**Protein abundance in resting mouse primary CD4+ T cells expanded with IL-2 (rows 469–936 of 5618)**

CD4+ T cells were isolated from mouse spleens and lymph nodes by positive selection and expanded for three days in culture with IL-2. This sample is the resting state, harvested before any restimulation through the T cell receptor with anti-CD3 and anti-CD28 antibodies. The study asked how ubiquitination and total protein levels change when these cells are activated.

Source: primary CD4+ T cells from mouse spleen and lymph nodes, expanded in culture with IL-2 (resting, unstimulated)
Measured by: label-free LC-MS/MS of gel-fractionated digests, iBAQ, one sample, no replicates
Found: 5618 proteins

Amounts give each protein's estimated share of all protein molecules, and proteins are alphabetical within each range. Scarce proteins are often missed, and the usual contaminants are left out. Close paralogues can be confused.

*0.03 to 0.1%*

| Symbol | Protein |
| --- | --- |
| Acly | ATP-citrate synthase |
| Acp1 | Low molecular weight phosphotyrosine protein phosphatase |
| Actg1 | Actin, cytoplasmic 2 |
| Adsl | Adenylosuccinate lyase |
| Aldh2 | Aldehyde dehydrogenase, mitochondrial |
| Apex1 | DNA repair nuclease/redox regulator APEX1 |
| Arf5 | ADP-ribosylation factor 5 |
| Arf6 | ADP-ribosylation factor 6 |
| Arhgap45 | Rho GTPase-activating protein 45 |
| Arhgef1 | Rho guanine nucleotide exchange factor 1 |
| Atp5mg | ATP synthase F(0) complex subunit g, mitochondrial |
| Atp5mk | ATP synthase F(0) complex subunit k, mitochondrial |
| Atp5pb | ATP synthase peripheral stalk subunit b, mitochondrial |
| Atp5pd | ATP synthase peripheral stalk subunit d, mitochondrial |
| Banf1 | Barrier-to-autointegration factor |
| C1qbp | Complement component 1 Q subcomponent-binding protein, mitochondrial |
| Cand1 | Cullin-associated NEDD8-dissociated protein 1 |
| Canx | Calnexin |
| Casp3 | Caspase-3 |
| Cbx1 | Chromobox protein homolog 1 |
| Cd5 | T-cell surface glycoprotein CD5 |
| Cdc37 | Hsp90 co-chaperone Cdc37 |
| Cdk1 | Cyclin-dependent kinase 1 |
| Chd4 | Chromodomain-helicase-DNA-binding protein 4 |
| Clic4 | Chloride intracellular channel protein 4 |
| Cmpk1 | UMP-CMP kinase |
| Cnn2 | Calponin-2 |
| Copa | Coatomer subunit alpha |
| Copz1 | Coatomer subunit zeta-1 |
| Coro7 | Coronin-7 |
| Cox5a | Cytochrome c oxidase subunit 5A, mitochondrial |
| Cse1l | Exportin-2 |
| Csnk2b | Casein kinase II subunit beta |
| Csrp1 | Cysteine and glycine-rich protein 1 |
| Cstb | Cystatin-B |
| Cyb5b | Cytochrome b5 type B |
| Ddb1 | DNA damage-binding protein 1 |
| Ddx17 | Probable ATP-dependent RNA helicase DDX17 |
| Ddx39b | Spliceosome RNA helicase Ddx39b |
| Ddx3x | ATP-dependent RNA helicase DDX3X |
| Ddx6 | Probable ATP-dependent RNA helicase DDX6 |
| Dld | Dihydrolipoyl dehydrogenase, mitochondrial |
| Dnajc9 | DnaJ homolog subfamily C member 9 |
| Dut | Deoxyuridine 5'-triphosphate nucleotidohydrolase |
| Dync1h1 | Cytoplasmic dynein 1 heavy chain 1 |
| Eif3d | Eukaryotic translation initiation factor 3 subunit D |
| Eif3f | Eukaryotic translation initiation factor 3 subunit F |
| Eif3i | Eukaryotic translation initiation factor 3 subunit I |
| Eif3l | Eukaryotic translation initiation factor 3 subunit L |
| Eif4a3 | Eukaryotic initiation factor 4A-III |
| Eif4g1 | Eukaryotic translation initiation factor 4 gamma 1 |
| Eloc | Elongin-C |
| Erp29 | Endoplasmic reticulum resident protein 29 |
| Evl | Ena/VASP-like protein |
| Ezr | Ezrin |
| Fen1 | Flap endonuclease 1 |
| Fmnl1 | Formin-like protein 1 |
| Galk1 | Galactokinase |
| Ganab | Neutral alpha-glucosidase AB |
| Gart | Trifunctional purine biosynthetic protein adenosine-3 |
| Gbp2 | Guanylate-binding protein 2 |
| Glo1 | Lactoylglutathione lyase |
| Glud1 | Glutamate dehydrogenase 1, mitochondrial |
| Gm2a | Ganglioside GM2 activator |
| Got1 | Aspartate aminotransferase, cytoplasmic |
| Grap2 | GRB2-related adaptor protein 2 |
| Grb2 | Growth factor receptor-bound protein 2 |
| Gspt1/Gspt2 | Eukaryotic peptide chain release factor GTP-binding subunit ERF3A |
| H1-2 | Histone H1.2 |
| Hadh | Hydroxyacyl-coenzyme A dehydrogenase, mitochondrial |
| Hagh | Hydroxyacylglutathione hydrolase, mitochondrial |
| Hdac1 | Histone deacetylase 1 |
| Hk1 | Hexokinase-1 |
| Hnrnpul1 | Heterogeneous nuclear ribonucleoprotein U-like protein 1 |
| Hnrnpul2 | Heterogeneous nuclear ribonucleoprotein U-like protein 2 |
| Idi1 | Isopentenyl-diphosphate Delta-isomerase 1 |
| Ifi47 | GTP-binding protein |
| Igtp | Immunity-related GTPase family M protein 3 |
| Itgb2 | Integrin beta-2 |
| Itpa | Inosine triphosphate pyrophosphatase |
| Khdrbs1 | KH domain-containing, RNA-binding, signal transduction-associated protein 1 |
| Lasp1 | LIM and SH3 domain protein 1 |
| Lbr | Delta(14)-sterol reductase LBR |
| Lck | Proto-oncogene tyrosine-protein kinase LCK |
| Lsm6 | U6 snRNA-associated Sm-like protein LSm6 |
| Lsm8 | U6 snRNA-associated Sm-like protein LSm8 |
| Lypla2 | Acyl-protein thioesterase 2 |
| Manf | Mesencephalic astrocyte-derived neurotrophic factor |
| Mapre1 | Microtubule-associated protein RP/EB family member 1 |
| Mbnl1 | Muscleblind like splicing regulator 1 |
| Mtatp8 | ATP synthase F(0) complex subunit 8 |
| Mthfd1 | C-1-tetrahydrofolate synthase, cytoplasmic |
| Nans | N-acetylneuraminate-9-phosphate synthase |
| Nap1l4 | Nucleosome assembly protein 1-like 4 |
| Ncapd2 | Condensin complex subunit 1 |
| Nop56 | Nucleolar protein 56 |
| Nop58 | Nucleolar protein 58 |
| Npm3 | Nucleoplasmin-3 |
| Otub1 | Ubiquitin thioesterase OTUB1 |
| Paics | Bifunctional phosphoribosylaminoimidazole carboxylase/phosphoribosylaminoimidazole succinocarboxamide synthetase |
| Pak2 | Serine/threonine-protein kinase PAK 2 |
| Pdcd10 | Programmed cell death protein 10 |
| Pdcd6ip | Programmed cell death 6-interacting protein |
| Pdia4 | Protein disulfide-isomerase A4 |
| Pdlim1 | PDZ and LIM domain protein 1 |
| Pfkl | ATP-dependent 6-phosphofructokinase, liver type |
| Pgm1 | Phosphoglucomutase-1 |
| Pnp | Purine nucleoside phosphorylase |
| Ppid | Peptidyl-prolyl cis-trans isomerase D |
| Ppp2ca | Serine/threonine-protein phosphatase 2A catalytic subunit alpha isoform |
| Prmt1 | Protein arginine N-methyltransferase 1 |
| Psat1 | Phosphoserine aminotransferase |
| Psmb7 | Proteasome subunit beta type-7 |
| Psmb8 | Proteasome subunit beta type-8 |
| Psmc1 | 26S proteasome regulatory subunit 4 |
| Psmc6 | 26S proteasome regulatory subunit 10B |
| Psmd1 | 26S proteasome non-ATPase regulatory subunit 1 |
| Psmd12 | 26S proteasome non-ATPase regulatory subunit 12 |
| Psmd14 | 26S proteasome non-ATPase regulatory subunit 14 |
| Psmd2 | 26S proteasome non-ATPase regulatory subunit 2 |
| Ptpn6 | Tyrosine-protein phosphatase non-receptor type 6 |
| Pycard | Apoptosis-associated speck-like protein containing a CARD |
| Rab8a | Ras-related protein Rab-8A |
| Raly | RNA-binding protein Raly |
| Rap1b | Ras-related protein Rap-1b |
| Rars1 | Arginine--tRNA ligase, cytoplasmic |
| Rbm14 | RNA-binding protein 14 |
| Rbmxl1 | RNA binding motif protein, X-linked-like-1 |
| Rnh1 | Ribonuclease inhibitor |
| Rpa1 | Replication protein A 70 kDa DNA-binding subunit |
| Rpa2 | Replication protein A 32 kDa subunit |
| Rpl14 | Large ribosomal subunit protein eL14 |
| Rpl35a | Large ribosomal subunit protein eL33 |
| Rpl36a | Large ribosomal subunit protein eL42 |
| Rpn1 | Dolichyl-diphosphooligosaccharide--protein glycosyltransferase subunit 1 |
| Rtcb | RNA-splicing ligase RtcB homolog |
| Ruvbl2 | RuvB-like 2 |
| S100a11 | Protein S100-A11 |
| S100a6 | Protein S100-A6 |
| Sae1 | SUMO-activating enzyme subunit 1 |
| Sar1a | Small COPII coat GTPase SAR1A |
| Sarnp | SAP domain-containing ribonucleoprotein |
| Sars1 | Serine--tRNA ligase, cytoplasmic |
| Sash3 | SAM and SH3 domain-containing protein 3 |
| Satb1 | DNA-binding protein SATB1 |
| Scp2 | Sterol carrier protein 2 |
| Sdha | Succinate dehydrogenase [ubiquinone] flavoprotein subunit, mitochondrial |
| Septin11 | Septin-11 |
| Sf1 | Splicing factor 1 |
| Sf3a1 | Splicing factor 3A subunit 1 |
| Sf3b2 | Splicing factor 3B subunit 2 |
| Sh3kbp1 | SH3 domain-containing kinase-binding protein 1 |
| Smarca5 | SWI/SNF-related matrix-associated actin-dependent regulator of chromatin subfamily A member 5 |
| Smc1a | Structural maintenance of chromosomes protein 1A |
| Smc2 | Structural maintenance of chromosomes protein 2 |
| Smc3 | Structural maintenance of chromosomes protein 3 |
| Snrnp70 | U1 small nuclear ribonucleoprotein 70 kDa |
| Snrpb2 | U2 small nuclear ribonucleoprotein B'' |
| Sod2 | Superoxide dismutase [Mn], mitochondrial |
| Srrt | Serrate RNA effector molecule homolog |
| Srsf6 | Serine/arginine-rich splicing factor 6 |
| Ssrp1 | FACT complex subunit SSRP1 |
| Thrap3 | Thyroid hormone receptor-associated protein 3 |
| Tra2b | Transformer-2 protein homolog beta |
| Twf2 | Twinfilin-2 |
| Txnl1 | Thioredoxin-like protein 1 |
| Uba2 | SUMO-activating enzyme subunit 2 |
| Uqcrc2 | Cytochrome b-c1 complex subunit 2, mitochondrial |
| Vamp8 | Vesicle-associated membrane protein 8 |
| Vasp | Vasodilator-stimulated phosphoprotein |
| Wars1 | Tryptophan--tRNA ligase, cytoplasmic |
| Zap70 | Tyrosine-protein kinase ZAP-70 |

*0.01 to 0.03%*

| Symbol | Description |
| --- | --- |
| Abce1 | ATP-binding cassette sub-family E member 1 |
| Abcf1 | ATP-binding cassette sub-family F member 1 |
| Acaa2 | 3-ketoacyl-CoA thiolase, mitochondrial |
| Acadl | Long-chain specific acyl-CoA dehydrogenase, mitochondrial |
| Acat1 | Acetyl-CoA acetyltransferase, mitochondrial |
| Acin1 | Apoptotic chromatin condensation inducer in the nucleus |
| Actl6a | Actin-like protein 6A |
| Add1 | Alpha-adducin |
| Adh5 | Alcohol dehydrogenase class-3 |
| Ahnak | AHNAK nucleoprotein |
| Ahsa1 | Activator of 90 kDa heat shock protein ATPase homolog 1 |
| Aimp2 | Aminoacyl tRNA synthase complex-interacting multifunctional protein 2 |
| Aldh9a1 | 4-trimethylaminobutyraldehyde dehydrogenase |
| Alyref/Alyref2 | THO complex subunit 4 |
| Anxa11 | Annexin A11 |
| Ap1b1 | AP-1 complex subunit beta-1 |
| Api5 | Apoptosis inhibitor 5 |
| Arcn1 | Coatomer subunit delta |
| Arhgap1 | Rho GTPase-activating protein 1 |
| Arl6ip5 | PRA1 family protein 3 |
| Atp1b3 | Sodium/potassium-transporting ATPase subunit beta-3 |
| Atp6v0c | V-type proton ATPase 16 kDa proteolipid subunit c |
| Bcap31 | B-cell receptor-associated protein 31 |
| Bclaf1 | Bcl-2-associated transcription factor 1 |
| Bdh1 | D-beta-hydroxybutyrate dehydrogenase, mitochondrial |
| Blmh | Bleomycin hydrolase |
| Blvra | Biliverdin reductase A |
| Bola2 | BolA-like protein 2 |
| Bsg | Basigin |
| Bub3 | Mitotic checkpoint protein BUB3 |
| Cab39 | Calcium-binding protein 39 |
| Capn1 | Calpain-1 catalytic subunit |
| Caprin1 | Caprin-1 |
| Casp8 | Caspase-8 |
| Cbfb | Core-binding factor subunit beta |
| Cd2 | T-cell surface antigen CD2 |
| Cd3e | T-cell surface glycoprotein CD3 epsilon chain |
| Cd47 | Leukocyte surface antigen CD47 |
| Celf2 | CUGBP Elav-like family member 2 |
| Chordc1 | Cysteine and histidine-rich domain-containing protein 1 |
| Copb1 | Coatomer subunit beta |
| Copb2 | Coatomer subunit beta' |
| Cope | Coatomer subunit epsilon |
| Copg1 | Coatomer subunit gamma-1 |
| Coro1b | Coronin-1B |
| Cox5b | Cytochrome c oxidase subunit 5B, mitochondrial |
| Cpne1 | Copine-1 |
| Csk | Tyrosine-protein kinase CSK |
| Csnk2a1 | Casein kinase II subunit alpha |
| Ctsd | Cathepsin D |
| Cyfip2 | Cytoplasmic FMR1-interacting protein 2 |
| Dad1 | Dolichyl-diphosphooligosaccharide--protein glycosyltransferase subunit DAD1 |
| Dazap1 | DAZ-associated protein 1 |
| Dbnl | Drebrin-like protein |
| Dcps | m7GpppX diphosphatase |
| Dctn1 | Dynactin subunit 1 |
| Ddx1 | ATP-dependent RNA helicase DDX1 |
| Ddx21 | Nucleolar RNA helicase 2 |
| Ddx46 | Probable ATP-dependent RNA helicase DDX46 |
| Dhfr | Dihydrofolate reductase |
| Diaph1 | Protein diaphanous homolog 1 |
| Dkc1 | H/ACA ribonucleoprotein complex subunit DKC1 |
| Dnaja1 | DnaJ homolog subfamily A member 1 |
| Dnaja2 | DnaJ homolog subfamily A member 2 |
| Dnajc8 | DnaJ homolog subfamily C member 8 |
| Dnm2 | Dynamin-2 |
| Dock8 | Dedicator of cytokinesis protein 8 |
| Dpp3 | Dipeptidyl peptidase 3 |
| Dpp4 | Dipeptidyl peptidase 4 |
| Dpy30 | Protein dpy-30 homolog |
| Dynll2 | Dynein light chain 2, cytoplasmic |
| Dynlrb1 | Dynein light chain roadblock-type 1 |
| Efhd2 | EF-hand domain-containing protein D2 |
| Eif2s2 | Eukaryotic translation initiation factor 2 subunit 2 |
| Eif3e | Eukaryotic translation initiation factor 3 subunit E |
| Eif3h | Eukaryotic translation initiation factor 3 subunit H |
| Eif3j1/Eif3j2 | Eukaryotic translation initiation factor 3 subunit J-A |
| Eif3k | Eukaryotic translation initiation factor 3 subunit K |
| Eif3m | Eukaryotic translation initiation factor 3 subunit M |
| Eif4e | Eukaryotic translation initiation factor 4E |
| Eif5b | Eukaryotic translation initiation factor 5B |
| Elmo1 | Engulfment and cell motility protein 1 |
| Elob | Elongin-B |
| Erap1 | Endoplasmic reticulum aminopeptidase 1 |
| Etf1 | Eukaryotic peptide chain release factor subunit 1 |
| Ewsr1 | RNA-binding protein EWS |
| Fam162a | Protein FAM162A |
| Farsa | Phenylalanine--tRNA ligase alpha subunit |
| Farsb | Phenylalanine--tRNA ligase beta subunit |
| Fh | Fumarate hydratase, mitochondrial |
| Fis1 | Mitochondrial fission 1 protein |
| Fkbp2 | Peptidyl-prolyl cis-trans isomerase FKBP2 |
| Ftl1 | Ferritin light chain 1 |
| Fubp1 | Far upstream element-binding protein 1 |
| G6pdx | Glucose-6-phosphate 1-dehydrogenase X |
| Gars1 | Glycine--tRNA ligase |
| Gatd3 | Glutamine amidotransferase-like class 1 domain-containing protein 3, mitochondrial |
| Gcn1 | Stalled ribosome sensor GCN1 |
| Gimap9 | GTPase IMAP family member 9 |
| Gnb1 | Guanine nucleotide-binding protein G(I)/G(S)/G(T) subunit beta-1 |
| Gnpda1 | Glucosamine-6-phosphate deaminase 1 |
| Gpx1 | Glutathione peroxidase 1 |
| Gpx4 | Phospholipid hydroperoxide glutathione peroxidase GPX4 |
| Grhpr | Glyoxylate reductase/hydroxypyruvate reductase |
| Gstt2 | Glutathione S-transferase theta-2 |
| Hadha | Trifunctional enzyme subunit alpha, mitochondrial |
| Hars1 | Histidine--tRNA ligase, cytoplasmic |
| Hcfc1 | Host cell factor 1 |
| Hmgb3 | High mobility group protein B3 |
| Hyou1 | Hypoxia up-regulated protein 1 |
| Iars1 | Isoleucine--tRNA ligase, cytoplasmic |
| Idh3a | Isocitrate dehydrogenase [NAD] subunit alpha, mitochondrial |
| Il16 | Pro-interleukin-16 |
| Ilf2 | Interleukin enhancer-binding factor 2 |
| Ilf3 | Interleukin enhancer-binding factor 3 |
| Impa1 | Inositol monophosphatase 1 |
| Impa2 | Inositol monophosphatase 2 |
| Ipo7 | Importin-7 |
| Iqgap2 | Ras GTPase-activating-like protein IQGAP2 |
| Isoc1 | Isochorismatase domain-containing protein 1 |
| Kbtbd11 | Kelch repeat and BTB domain-containing protein 11 |
| Kpna2 | Importin subunit alpha-1 |
| Kpna4 | Importin subunit alpha-3 |
| Lars1 | Leucine--tRNA ligase, cytoplasmic |
| Lnpep | Leucyl-cystinyl aminopeptidase |
| Lonp1 | Lon protease homolog, mitochondrial |
| Lrrc59 | Leucine-rich repeat-containing protein 59 |
| Lsm3 | U6 snRNA-associated Sm-like protein LSm3 |
| Lsm5 | U6 snRNA-associated Sm-like protein LSm5 |
| Luc7l2 | Putative RNA-binding protein Luc7-like 2 |
| Ly6a | Lymphocyte antigen 6A-2/6E-1 |
| Ly6c2 | Lymphocyte antigen 6C2 |
| Map4 | Microtubule-associated protein 4 |
| Mapk1 | Mitogen-activated protein kinase 1 |
| Mars1 | Methionine--tRNA ligase, cytoplasmic |
| Mat2a | S-adenosylmethionine synthase isoform type-2 |
| Micos13 | MICOS complex subunit MIC13 |
| Mtch2 | Mitochondrial carrier homolog 2 |
| Mthfd1l | Monofunctional C1-tetrahydrofolate synthase, mitochondrial |
| Mtrex | Exosome RNA helicase MTR4 |
| Naa50 | N-alpha-acetyltransferase 50 |
| Nampt | Nicotinamide phosphoribosyltransferase |
| Napa | Alpha-soluble NSF attachment protein |
| Nars1 | Asparagine--tRNA ligase, cytoplasmic |
| Nasp | Nuclear autoantigenic sperm protein |
| Ncapg | Non-SMC condensin I complex, subunit G |
| Ncbp1 | Nuclear cap-binding protein subunit 1 |
| Ndufa8 | NADH dehydrogenase [ubiquinone] 1 alpha subcomplex subunit 8 |
| Nherf1 | Na(+)/H(+) exchange regulatory cofactor NHE-RF1 |
| Nhp2 | H/ACA ribonucleoprotein complex subunit 2 |
| Nsun2 | RNA cytosine C(5)-methyltransferase NSUN2 |
| Nt5c3b | 7-methylguanosine phosphate-specific 5'-nucleotidase |
| Nudc | Nuclear migration protein nudC |
| Nup210 | Nuclear pore membrane glycoprotein 210 |
| Ogdh | 2-oxoglutarate dehydrogenase complex component E1 |
| Ostf1 | Osteoclast-stimulating factor 1 |
| Oxct1 | Succinyl-CoA:3-ketoacid coenzyme A transferase 1, mitochondrial |
| Pafah1b1 | Platelet-activating factor acetylhydrolase IB subunit beta |
| Pafah1b2 | Platelet-activating factor acetylhydrolase IB subunit alpha2 |
| Parp1 | Poly [ADP-ribose] polymerase 1 |
| Pbdc1 | Protein PBDC1 |
| Pc | Pyruvate carboxylase, mitochondrial |
| Pcmt1 | Protein-L-isoaspartate(D-aspartate) O-methyltransferase |
| Pds5a | Sister chromatid cohesion protein PDS5 homolog A |
| Pelp1 | Proline-, glutamic acid- and leucine-rich protein 1 |
| Pfdn2 | Prefoldin subunit 2 |
| Pfdn5 | Prefoldin subunit 5 |
| Phf5a | PHD finger-like domain-containing protein 5A |
| Phpt1 | 14 kDa phosphohistidine phosphatase |
| Pitpna | Phosphatidylinositol transfer protein alpha isoform |
| Plec | Plectin |
| Polr2h | DNA-directed RNA polymerases I, II, and III subunit RPABC3 |
| Pou2f1 | POU domain, class 2, transcription factor 1 |
| Ppih | Peptidyl-prolyl cis-trans isomerase H |
| Ppil1 | Peptidyl-prolyl cis-trans isomerase-like 1 |
| Ppt1 | Palmitoyl-protein thioesterase 1 |
| Prdx3 | Thioredoxin-dependent peroxide reductase, mitochondrial |
| Prep | Prolyl endopeptidase |
| Prkar1a | cAMP-dependent protein kinase type I-alpha regulatory subunit |
| Psmb6 | Proteasome subunit beta type-6 |
| Psmc3 | 26S proteasome regulatory subunit 6A |
| Psmc4 | 26S proteasome regulatory subunit 6B |
| Psmc5 | 26S proteasome regulatory subunit 8 |
| Psmd11 | 26S proteasome non-ATPase regulatory subunit 11 |
| Psmd13 | 26S proteasome non-ATPase regulatory subunit 13 |
| Psmd3 | 26S proteasome non-ATPase regulatory subunit 3 |
| Psmd4 | 26S proteasome non-ATPase regulatory subunit 4 |
| Psmd6 | 26S proteasome non-ATPase regulatory subunit 6 |
| Psmd7 | 26S proteasome non-ATPase regulatory subunit 7 |
| Psmd8 | 26S proteasome non-ATPase regulatory subunit 8 |
| Psme3 | Proteasome activator complex subunit 3 |
| Psmg3 | Proteasome assembly chaperone 3 |
| Psph | Phosphoserine phosphatase |
| Ptbp3 | Polypyrimidine tract-binding protein 3 |
| Ptpa | Serine/threonine-protein phosphatase 2A activator |
| Puf60 | Poly(U)-binding-splicing factor PUF60 |
| Pygb | Glycogen phosphorylase, brain form |
| Qars1 | Glutamine--tRNA ligase |
| Qdpr | Dihydropteridine reductase |
| Rab10 | Ras-related protein Rab-10 |
| Rab14 | Ras-related protein Rab-14 |
| Rab1b | Ras-related protein Rab-1B |
| Rab2a | Ras-related protein Rab-2A |
| Rab6a | Ras-related protein Rab-6A |
| Rad23b | UV excision repair protein RAD23 homolog B |
| Ranbp2 | E3 SUMO-protein ligase RanBP2 |
| Raver1 | Ribonucleoprotein PTB-binding 1 |
| Rbm25 | RNA-binding protein 25 |
| Rbm39 | RNA-binding protein 39 |
| Rbpj | Recombining binding protein suppressor of hairless |
| Rbx1 | E3 ubiquitin-protein ligase RBX1 |
| Rcc1 | Regulator of chromosome condensation |
| Rexo2 | Oligoribonuclease, mitochondrial |
| Rpl22l1 | Ribosomal protein eL22-like 1 |
| Rpl24 | Large ribosomal subunit protein eL24 |
| Rpl35 | Large ribosomal subunit protein uL29 |
| Rpn2 | Dolichyl-diphosphooligosaccharide--protein glycosyltransferase subunit 2 |
| Rprd1b | Regulation of nuclear pre-mRNA domain-containing protein 1B |
| RTRAF | RNA transcription, translation and transport factor protein |
| Sdhb | Succinate dehydrogenase [ubiquinone] iron-sulfur subunit, mitochondrial |
| Sec22b | Vesicle-trafficking protein SEC22b |
| Sec61b | Protein transport protein Sec61 subunit beta |
| Selenoh | Selenoprotein H |
| Septin6 | Septin-6 |
| Septin9 | Septin-9 |
| Sf3a3 | Splicing factor 3A subunit 3 |
| Sf3b5 | Splicing factor 3B subunit 5 |
| Sf3b6 | Splicing factor 3B subunit 6 |
| Sfn | 14-3-3 protein sigma |
| Sfxn1 | Sideroflexin-1 |
| Sh2d1a | SH2 domain-containing protein 1A |
| Slc25a12 | Electrogenic aspartate/glutamate antiporter SLC25A12, mitochondrial |
| Slc2a3 | Solute carrier family 2, facilitated glucose transporter member 3 |
| Slc35a4 |  |
| Slc3a2 | Amino acid transporter heavy chain SLC3A2 |
| Smarca4 | SWI/SNF-related matrix-associated actin-dependent regulator of chromatin subfamily A member 4 |
| Smarcc2 | SWI/SNF complex subunit SMARCC2 |
| Smchd1 | Structural maintenance of chromosomes flexible hinge domain-containing protein 1 |
| Smu1 | WD40 repeat-containing protein SMU1 |
| Son | Protein SON |
| Sp100 | Nuclear autoantigen Sp-100 |
| Spcs1 | Signal peptidase complex subunit 1 |
| Spr | Sepiapterin reductase |
| Srrm2 | Serine/arginine repetitive matrix protein 2 |
| Srsf10 | Serine/arginine-rich splicing factor 10 |
| Srsf5 | Serine/arginine-rich splicing factor 5 |
| Ssb | Lupus La protein homolog |
| Stk24 | Serine/threonine-protein kinase 24 |
| Stk4 | Serine/threonine-protein kinase 4 |
| Suclg1 | Succinate--CoA ligase [ADP/GDP-forming] subunit alpha, mitochondrial |
| Sumo1 | Small ubiquitin-related modifier 1 |
| Supt5h | Transcription elongation factor SPT5 |
| Tap2 | Antigen peptide transporter 2 |
| Tapbp | Tapasin |
| Tars1 | Threonine--tRNA ligase 1, cytoplasmic |
| Tbca | Tubulin-specific chaperone A |
| Tcerg1 | Transcription elongation regulator 1 |
| Tcof1 | Treacle protein |
| Tes | Testin |
| Tfrc | Transferrin receptor protein 1 |
| Tgtp1 | T-cell-specific guanine nucleotide triphosphate-binding protein 1 |
| Themis | Protein THEMIS |
| Tmed10 | Transmembrane emp24 domain-containing protein 10 |
| Tmed2 | Transmembrane emp24 domain-containing protein 2 |
| Tmed7 | Transmembrane emp24 domain-containing protein 7 |
| Tmed9 | Transmembrane emp24 domain-containing protein 9 |
| Tmem14c | Transmembrane protein 14C |
| Tmpo | Lamina-associated polypeptide 2, isoforms alpha/zeta |
| Tnpo1 | Transportin-1 |
| Tomm22 | Mitochondrial import receptor subunit TOM22 homolog |
| Tomm34 | Mitochondrial import receptor subunit TOM34 |
| Tomm40 | Mitochondrial import receptor subunit TOM40 homolog |
| Top2b | DNA topoisomerase 2-beta |
| Trmt112 | Multifunctional methyltransferase subunit TRM112-like protein |
| Tuba1a/Tuba3a | Tubulin alpha-1A chain |
| Tuba4a | Tubulin alpha-4A chain |
| Tufm | Elongation factor Tu, mitochondrial |
| Txndc17 | Thioredoxin domain-containing protein 17 |
| Txnrd1 | Thioredoxin reductase 1, cytoplasmic |
| Ubap2l | Ubiquitin-associated protein 2-like |
| Ube2k | Ubiquitin-conjugating enzyme E2 K |
| Ube2m | NEDD8-conjugating enzyme Ubc12 |
| Ubl5 | Ubiquitin-like protein 5 |
| Ubtf | Nucleolar transcription factor 1 |
| Uchl3/Uchl4 | Ubiquitin carboxyl-terminal hydrolase isozyme L3 |
| Uggt1 | UDP-glucose:glycoprotein glucosyltransferase 1 |
| Umps | Uridine 5'-monophosphate synthase |
| Upf1 | Regulator of nonsense transcripts 1 |
| Uqcrb | Cytochrome b-c1 complex subunit 7 |
| Uqcrc1 | Cytochrome b-c1 complex subunit 1, mitochondrial |
| Usp5 | Ubiquitin carboxyl-terminal hydrolase 5 |
| Vdac3 | Non-selective voltage-gated ion channel VDAC3 |
| Vps29 | Vacuolar protein sorting-associated protein 29 |
| Vps35 | Vacuolar protein sorting-associated protein 35 |
| Was | Actin nucleation-promoting factor WAS |
| Xrn2 | 5'-3' exoribonuclease 2 |